## ACLY, ATP citrate lyase, Chlorocebus sabaeus

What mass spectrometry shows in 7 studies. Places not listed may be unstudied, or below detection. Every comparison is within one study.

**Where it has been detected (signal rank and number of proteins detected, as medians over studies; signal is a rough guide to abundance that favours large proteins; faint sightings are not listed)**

- Vero E6 cells (Chlorocebus sabaeus with Severe acute respiratory syndrome coronavirus 2) [#120 of 2900 (6 studies, 38 to 250)]
- Vero E6 cells [#200 of 5100 (2 studies, 160 to 230)]
- COS-7 cells [#260 of 7900 (1 study)]